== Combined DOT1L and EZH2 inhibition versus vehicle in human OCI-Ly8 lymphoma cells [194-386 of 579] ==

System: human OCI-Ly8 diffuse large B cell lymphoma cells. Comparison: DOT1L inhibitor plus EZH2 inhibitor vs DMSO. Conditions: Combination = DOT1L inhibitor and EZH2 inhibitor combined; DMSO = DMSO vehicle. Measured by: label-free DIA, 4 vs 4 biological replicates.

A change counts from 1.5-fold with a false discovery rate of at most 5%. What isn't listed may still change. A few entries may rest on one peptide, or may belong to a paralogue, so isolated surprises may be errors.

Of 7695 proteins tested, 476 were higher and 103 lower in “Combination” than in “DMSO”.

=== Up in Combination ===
• Gastrotropin (FABP6) [P51161]  2.6×, 4/4 agree
• Tripartite motif-containing protein 72 (TRIM72) [Q6ZMU5]  2.6×, 4/4 agree
• Carbonic anhydrase 2 (CA2) [P00918]  2.6×, 4/4 agree
• UDP-GlcNAc:betaGal beta-1,3-N-acetylglucosaminyltransferase 7 (B3GNT7) [Q8NFL0]  2.6×, 4/4 agree
• Interleukin-13 receptor subunit alpha-1 (IL13RA1) [P78552]  2.6×, 4/4 agree
• Calcium/calmodulin-dependent protein kinase type 1 (CAMK1) [Q14012]  2.6×, 4/4 agree
• Aminoacylase-1 (ACY1) [Q03154]  2.5×, 4/4 agree
• Uncharacterized protein FLJ45252 (Q6ZSR9)  2.5×, 4/4 agree
• Amyloid beta precursor like protein 2 (APLP2) [Q06481]  2.5×, 4/4 agree
• Kunitz-type protease inhibitor 1 (SPINT1) [O43278]  2.5×, 4/4 agree
• Dihydropyrimidinase-related protein 2 (DPYSL2) [Q16555]  2.5×, 4/4 agree
• Neurogenic locus notch homolog protein 2 (NOTCH2) [Q04721]  2.5×, 4/4 agree
• CD151 antigen (CD151) [P48509]  2.5×, 4/4 agree
• Vesicle transport protein SFT2C (SFT2D3) [Q587I9]  2.5×, 4/4 agree
• Lysosomal alpha-glucosidase (GAA) [P10253]  2.5×, 4/4 agree
• Interferon-induced protein 44 (IFI44) [Q8TCB0]  2.5×, 4/4 agree
• Cysteine and glycine-rich protein 2 (CSRP2) [Q16527]  2.4×, 4/4 agree
• Neurogranin (NRGN) [Q92686]  2.4×, 4/4 agree
• Abasic site processing protein HMCES (HMCES) [Q96FZ2]  2.4×, 4/4 agree
• Protein NDRG1 (NDRG1) [Q92597]  2.4×, 4/4 agree
• Cytokine receptor common subunit beta (CSF2RB) [P32927]  2.4×, 4/4 agree
• Interleukin-32 (IL32) [P24001]  2.4×, 3/3 agree
• Beta-1,3-N-acetylglucosaminyltransferase manic fringe (MFNG) [O00587]  2.4×, 4/4 agree
• Protein kinase C and casein kinase substrate in neurons protein 1 (PACSIN1) [Q9BY11]  2.3×, 4/4 agree
• Fatty acid desaturase 3 (FADS3) [Q9Y5Q0]  2.3×, 4/4 agree
• Bone morphogenetic protein 3 (BMP3) [P12645]  2.3×, 4/4 agree
• ADP-ribosylation factor 1 (ARF1) [P84077]  2.3×, 4/4 agree
• GDH/6PGL endoplasmic bifunctional protein (H6PD) [O95479]  2.3×, 4/4 agree
• Spermatogenesis-associated protein 20 (SPATA20) [Q8TB22]  2.3×, 4/4 agree
• Four and a half LIM domains protein 3 (FHL3) [Q13643]  2.3×, 4/4 agree
• Galectin-3-binding protein (LGALS3BP) [Q08380]  2.3×, 4/4 agree
• Interferon regulatory factor 4 (IRF4) [Q15306]  2.2×, 4/4 agree
• Discoidin, CUB and LCCL domain-containing protein 1 (DCBLD1) [Q8N8Z6]  2.2×, 4/4 agree
• CASP8-associated protein 2 (CASP8AP2) [Q9UKL3]  2.2×, 4/4 agree
• Serpin H1 (SERPINH1) [P50454]  2.2×, 4/4 agree
• 1,4-alpha-glucan-branching enzyme (GBE1) [Q04446]  2.2×, 4/4 agree
• Integrin alpha-2 (ITGA2) [P17301]  2.2×, 4/4 agree
• Disintegrin and metalloproteinase domain-containing protein 22 (ADAM22) [Q9P0K1]  2.2×, 4/4 agree
• Epoxide hydrolase 1 (EPHX1) [P07099]  2.2×, 4/4 agree
• Transmembrane protein 248 (TMEM248) [Q9NWD8]  2.2×, 4/4 agree
• 15-hydroxyprostaglandin dehydrogenase [NAD(+)] (HPGD) [P15428]  2.2×, 4/4 agree
• Signal transducer and activator of transcription 2 (STAT2) [P52630]  2.1×, 4/4 agree
• Sortilin-related receptor (SORL1) [Q92673]  2.1×, 4/4 agree
• T-cell immunomodulatory protein (ITFG1) [Q8TB96]  2.1×, 4/4 agree
• Signaling threshold-regulating transmembrane adapter 1 (SIT1) [Q9Y3P8]  2.1×, 4/4 agree
• Zinc transporter ZIP6 (SLC39A6) [Q13433]  2.1×, 2/2 agree
• Lipase maturation factor 1 (LMF1) [Q96S06]  2.1×, 4/4 agree
• Protein ABHD14A (ABHD14A) [Q9BUJ0]  2.1×, 4/4 agree
• Neurensin-2 (NRSN2) [Q9GZP1]  2.1×, 4/4 agree
• 5'-3' exonuclease PLD4 (PLD4) [Q96BZ4]  2.1×, 4/4 agree
• Protein tweety homolog 3 (TTYH3) [Q9C0H2]  2.1×, 4/4 agree
• Beta-1,3-galactosyl-O-glycosyl-glycoprotein beta-1,6-N-acetylglucosaminyltransferase (GCNT1) [Q02742]  2.1×, 4/4 agree
• Ribosomal protein eL22-like (RPL22L1) [Q6P5R6]  2.1×, 4/4 agree
• Ras-related protein Rab-27A (RAB27A) [P51159]  2.1×, 4/4 agree
• Carbohydrate sulfotransferase 14 (CHST14) [Q8NCH0]  2.1×, 4/4 agree
• Receptor-type tyrosine-protein phosphatase alpha (PTPRA) [P18433]  2.1×, 4/4 agree
• TGF-beta receptor type-2 (TGFBR2) [P37173]  2.1×, 4/4 agree
• CD99 antigen-like protein 2 (CD99L2) [Q8TCZ2]  2.1×, 4/4 agree
• Beta-1,4-galactosyltransferase 5 (B4GALT5) [O43286]  2.1×, 4/4 agree
• Dual specificity mitogen-activated protein kinase kinase 6 (MAP2K6) [P52564]  2.1×, 4/4 agree
• Sodium-coupled neutral amino acid symporter 2 (SLC38A2) [Q96QD8]  2.1×, 4/4 agree
• Gap junction gamma-1 protein (GJC1) [P36383]  2×, 4/4 agree
• E3 ubiquitin-protein ligase RNF144B (RNF144B) [Q7Z419]  2×, 4/4 agree
• Beta-arrestin-1 (ARRB1) [P49407]  2×, 4/4 agree
• Galactose-1-phosphate uridylyltransferase (GALT) [P07902]  2×, 4/4 agree
• Shiftless antiviral inhibitor of ribosomal frameshifting protein (SHFL) [Q9NUL5]  2×, 4/4 agree
• Protein CBFA2T3 (CBFA2T3) [O75081]  2×, 4/4 agree
• Activin receptor type-1 (ACVR1) [Q04771]  2×, 4/4 agree
• NEDD4 family-interacting protein 2 (NDFIP2) [Q9NV92]  2×, 4/4 agree
• Protein S100-A13 (S100A13) [Q99584]  2×, 4/4 agree
• Peroxisomal succinyl-coenzyme A thioesterase (ACOT4) [Q8N9L9]  2×, 4/4 agree
• Interleukin-4 receptor subunit alpha (IL4R) [P24394]  2×, 4/4 agree
• Aldehyde dehydrogenase, mitochondrial (ALDH2) [P05091]  2×, 4/4 agree
• Hyaluronan and proteoglycan link protein 3 (HAPLN3) [Q96S86]  2×, 4/4 agree
• Very long-chain specific acyl-CoA dehydrogenase, mitochondrial (ACADVL) [P49748]  2×, 4/4 agree
• Beta-synuclein (SNCB) [Q16143]  2×, 4/4 agree
• Kunitz-type protease inhibitor 2 (SPINT2) [O43291]  2×, 4/4 agree
• Leucine-rich repeat-containing protein 20 (LRRC20) [Q8TCA0]  2×, 4/4 agree
• Ensconsin (MAP7) [Q14244]  2×, 4/4 agree
• Vasculin (GPBP1) [Q86WP2]  2×, 4/4 agree
• Polypeptide N-acetylgalactosaminyltransferase 12 (GALNT12) [Q8IXK2]  2×, 4/4 agree
• Endonuclease 8-like 1 (NEIL1) [Q96FI4]  2×, 4/4 agree
• Glutathione S-transferase Mu 1 (GSTM1) [P09488]  2×, 4/4 agree
• Intermediate conductance calcium-activated potassium channel protein 4 (KCNN4) [O15554]  2×, 4/4 agree
• Tubulin beta-2A chain (TUBB2A) [Q13885]  2×, 4/4 agree
• Monocarboxylate transporter 2 (SLC16A7) [O60669]  2×, 4/4 agree
• Calsyntenin-1 (CLSTN1) [O94985]  1.9×, 4/4 agree
• Alpha-N-acetyl-neuraminyl-2,3-beta-galactosyl-1,3-N-acetyl-galactosaminide alpha-2,6-sialyltransferase (ST6GALNAC4) [Q9H4F1]  1.9×, 4/4 agree
• ADP-ribose glycohydrolase MACROD1 (MACROD1) [Q9BQ69]  1.9×, 4/4 agree
• Transcriptional activator Myb (MYB) [P10242]  1.9×, 4/4 agree
• Single-stranded DNA-binding protein 2 (SSBP2) [P81877]  1.9×, 4/4 agree
• 2'-5'-oligoadenylate synthase 2 (OAS2) [P29728]  1.9×, 4/4 agree
• AT-rich interactive domain-containing protein 3A (ARID3A) [Q99856]  1.9×, 4/4 agree
• HLA class II histocompatibility antigen gamma chain (CD74) [P04233]  1.9×, 4/4 agree
• RasGAP-activating-like protein 1 (RASAL1) [O95294]  1.9×, 4/4 agree
• Torsin-2A (TOR2A) [Q5JU69]  1.9×, 4/4 agree
• Inositol 1,4,5-triphosphate receptor associated 2 (IRAG2) [Q12912]  1.9×, 4/4 agree
• Semaphorin-4B (SEMA4B) [Q9NPR2]  1.9×, 4/4 agree
• ADP-ribosylhydrolase ARH1 (ADPRH) [P54922]  1.9×, 4/4 agree
• Glycosyltransferase 8 domain-containing protein 1 (GLT8D1) [Q68CQ7]  1.9×, 4/4 agree
• Heat shock 70 kDa protein 13 (HSPA13) [P48723]  1.9×, 4/4 agree
• Equilibrative nucleoside transporter 3 (SLC29A3) [Q9BZD2]  1.9×, 4/4 agree
• Transmembrane protein 106A (TMEM106A) [Q96A25]  1.9×, 4/4 agree
• Lipolysis-stimulated lipoprotein receptor (LSR) [Q86X29]  1.9×, 4/4 agree
• Wolframin (WFS1) [O76024]  1.9×, 4/4 agree
• Ubiquitin-associated and SH3 domain-containing protein B (UBASH3B) [Q8TF42]  1.9×, 4/4 agree
• Glypican-2 (GPC2) [Q8N158]  1.9×, 4/4 agree
• Twisted gastrulation protein homolog 1 (TWSG1) [Q9GZX9]  1.9×, 4/4 agree
• Apoptosis-resistant E3 ubiquitin protein ligase 1 (AREL1) [O15033]  1.9×, 4/4 agree
• Adenosine deaminase (ADA) [P00813]  1.9×, 4/4 agree
• HCLS1-binding protein 3 (HS1BP3) [Q53T59]  1.9×, 4/4 agree
• Amyloid beta precursor protein binding family B member 2 (APBB2) [Q92870]  1.9×, 4/4 agree
• CUGBP Elav-like family member 2 (CELF2) [O95319]  1.9×, 4/4 agree
• Transmembrane protein 237 (TMEM237) [Q96Q45]  1.9×, 4/4 agree
• Protein-glucosylgalactosylhydroxylysine glucosidase (PGGHG) [Q32M88]  1.9×, 4/4 agree
• Short coiled-coil protein (SCOC) [Q9UIL1]  1.9×, 4/4 agree
• UDP-glucuronic acid decarboxylase 1 (UXS1) [Q8NBZ7]  1.9×, 4/4 agree
• Metalloreductase STEAP3 (STEAP3) [Q658P3]  1.9×, 4/4 agree
• Myoferlin (MYOF) [Q9NZM1]  1.9×, 4/4 agree
• C-X-C chemokine receptor type 4 (CXCR4) [P61073]  1.9×, 4/4 agree
• Interferon-induced transmembrane protein 1 (IFITM1/IFITM3/IFITM2) [P13164]  1.9×, 4/4 agree
• Glucose-6-phosphate exchanger SLC37A4 (SLC37A4) [O43826]  1.9×, 4/4 agree
• Alpha-(1,6)-fucosyltransferase (FUT8) [Q9BYC5]  1.9×, 4/4 agree
• SLAM family member 5 (CD84) [Q9UIB8]  1.9×, 4/4 agree
• Integral membrane protein 2B (ITM2B) [Q9Y287]  1.8×, 4/4 agree
• Immunoglobulin alpha-2 heavy chain (P0DOX2)  1.8×, 4/4 agree
• Abl interactor 2 (ABI2) [Q9NYB9]  1.8×, 4/4 agree
• Quinone oxidoreductase PIG3 (TP53I3) [Q53FA7]  1.8×, 4/4 agree
• Paxillin (PXN) [P49023]  1.8×, 4/4 agree
• Cannabinoid receptor 2 (CNR2) [P34972]  1.8×, 4/4 agree
• Cyclin-dependent kinase 18 (CDK18) [Q07002]  1.8×, 4/4 agree
• Pigment epithelium-derived factor (SERPINF1) [P36955]  1.8×, 4/4 agree
• N-acetyllactosaminide beta-1,3-N-acetylglucosaminyltransferase 2 (B3GNT2) [Q9NY97]  1.8×, 4/4 agree
• Protein tweety homolog 2 (TTYH2) [Q9BSA4]  1.8×, 4/4 agree
• Propionyl-CoA carboxylase alpha chain, mitochondrial (PCCA) [P05165]  1.8×, 4/4 agree
• Protein deacetylase HDAC6 (HDAC6) [Q9UBN7]  1.8×, 4/4 agree
• Tetratricopeptide repeat protein 38 (TTC38) [Q5R3I4]  1.8×, 4/4 agree
• 4-aminobutyrate aminotransferase, mitochondrial (ABAT) [P80404]  1.8×, 4/4 agree
• Unconventional myosin-Ig (MYO1G) [B0I1T2]  1.8×, 4/4 agree
• Protein WWC3 (WWC3) [Q9ULE0]  1.8×, 4/4 agree
• Plasminogen receptor (KT) (PLGRKT) [Q9HBL7]  1.8×, 4/4 agree
• Integral membrane protein DGCR2/IDD (DGCR2) [P98153]  1.8×, 4/4 agree
• Signal transducer and activator of transcription 1-alpha/beta (STAT1) [P42224]  1.8×, 4/4 agree
• NLR family member X1 (NLRX1) [Q86UT6]  1.8×, 4/4 agree
• LHFPL tetraspan subfamily member 2 protein (LHFPL2) [Q6ZUX7]  1.8×, 4/4 agree
• Inositol-3-phosphate synthase 1 (ISYNA1) [Q9NPH2]  1.8×, 4/4 agree
• Glutathione S-transferase 3, mitochondrial (MGST3) [O14880]  1.8×, 4/4 agree
• Cardiac-enriched FHL2-interacting protein (CEFIP) [Q711Q0]  1.8×, 4/4 agree
• Lysosomal-associated transmembrane protein 4A (LAPTM4A) [Q15012]  1.8×, 4/4 agree
• Interleukin-21 receptor (IL21R) [Q9HBE5]  1.8×, 4/4 agree
• Protocadherin gamma-C3 (PCDHGC3) [Q9UN70]  1.8×, 4/4 agree
• E3 ubiquitin-protein ligase TRIM4 (TRIM4) [Q9C037]  1.8×, 4/4 agree
• RING1 and YY1-binding protein (RYBP) [Q8N488]  1.8×, 4/4 agree
• ERO1-like protein beta (ERO1B) [Q86YB8]  1.8×, 4/4 agree
• Integrin alpha-3 (ITGA3) [P26006]  1.8×, 4/4 agree
• E3 ubiquitin-protein ligase NEDD4 (NEDD4) [P46934]  1.8×, 4/4 agree
• Linker for activation of T-cells family member 2 (LAT2) [Q9GZY6]  1.8×, 4/4 agree
• Platelet endothelial cell adhesion molecule (PECAM1) [P16284]  1.8×, 4/4 agree
• Lipoma-preferred partner (LPP) [Q93052]  1.8×, 4/4 agree
• GRB2-associated-binding protein 1 (GAB1) [Q13480]  1.8×, 4/4 agree
• E3 ubiquitin-protein ligase UHRF1 (UHRF1) [Q96T88]  1.8×, 4/4 agree
• CD83 antigen (CD83) [Q01151]  1.7×, 4/4 agree
• Lymphocyte function-associated antigen 3 (CD58) [P19256]  1.7×, 4/4 agree
• Beta-1,4-glucuronyltransferase 1 (B4GAT1) [O43505]  1.7×, 4/4 agree
• Beta-glucuronidase (GUSB) [P08236]  1.7×, 4/4 agree

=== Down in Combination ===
• Protein RUFY3 (RUFY3) [Q7L099]  1.6×, 4/4 agree
• Nuclear body protein SP140 (SP140) [Q13342]  1.6×, 4/4 agree
• Cyclic GMP-AMP synthase (CGAS) [Q8N884]  1.6×, 4/4 agree
• S-adenosylmethionine decarboxylase proenzyme (AMD1) [P17707]  1.6×, 4/4 agree
• Myocyte-specific enhancer factor 2B (MEF2B) [Q02080]  1.6×, 4/4 agree
• Plectin (PLEC) [Q15149]  1.6×, 4/4 agree
• Protein ecdysoneless homolog (ECD) [O95905]  1.6×, 4/4 agree
• Tyrosine-protein kinase Blk (BLK) [P51451]  1.6×, 4/4 agree
• FAST kinase domain-containing protein 3, mitochondrial (FASTKD3) [Q14CZ7]  1.5×, 4/4 agree
• Polypyrimidine tract-binding protein 2 (PTBP2) [Q9UKA9]  1.5×, 4/4 agree
• Cytochrome c oxidase subunit 7A2-like, mitochondrial (COX7A2L) [O14548]  1.5×, 4/4 agree
• Phosphatidylinositol 4-phosphate 5-kinase type-1 alpha (PIP5K1A) [Q99755]  1.5×, 4/4 agree
• Zinc finger and BTB domain-containing protein 48 (ZBTB48) [P10074]  1.5×, 4/4 agree
• NOP protein chaperone 1 (NOPCHAP1) [Q8N5I9]  1.5×, 4/4 agree
• E3 ubiquitin-protein ligase RBX1 (RBX1) [P62877]  1.5×, 4/4 agree
• Mitochondrial intermembrane space import and assembly protein 40 (CHCHD4) [Q8N4Q1]  1.5×, 4/4 agree
• Ferritin light chain (FTL) [P02792]  1.5×, 4/4 agree
• Heat shock 70 kDa protein 1A (HSPA1A/HSPA1B) [P0DMV8]  1.5×, 4/4 agree
• Alpha-mannosidase 2 (MAN2A1) [Q16706]  1.5×, 4/4 agree
• RILP-like protein 2 (RILPL2) [Q969X0]  1.5×, 4/4 agree
• Switch-associated protein 70 (SWAP70) [Q9UH65]  1.5×, 4/4 agree
• Thyroid receptor-interacting protein 6 (TRIP6) [Q15654]  1.5×, 4/4 agree
• Kelch repeat and BTB domain-containing protein 8 (KBTBD8) [Q8NFY9]  1.5×, 4/4 agree
• Pre-rRNA-processing protein TSR2 homolog (TSR2) [Q969E8]  1.5×, 4/4 agree
• Glycerol-3-phosphate acyltransferase 1, mitochondrial (GPAM) [Q9HCL2]  1.5×, 4/4 agree
• Probable RNA/DNA demethylase ALKBH6 (ALKBH6) [Q3KRA9]  1.5×, 4/4 agree
• Stromal membrane-associated protein 2 (SMAP2) [Q8WU79]  1.5×, 4/4 agree
• Leucine-rich repeat-containing protein 58 (LRRC58) [Q96CX6]  1.5×, 4/4 agree